SLC25A4, ADP/ATP translocase 1, Oryctolagus cuniculus

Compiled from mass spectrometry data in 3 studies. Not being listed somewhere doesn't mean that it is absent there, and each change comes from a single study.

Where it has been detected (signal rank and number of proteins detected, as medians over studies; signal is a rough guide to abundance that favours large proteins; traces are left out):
• heart left ventricle [rank 26 of 4300 (1 study)]
• liver (Oryctolagus cuniculus with Rabbit haemorrhagic disease virus) [rank 310 of 1200 (1 study)]
• liver [rank 410 of 1100 (1 study)]
• adipose-derived mesenchymal stem cells [rank 700 of 1800 (1 study)]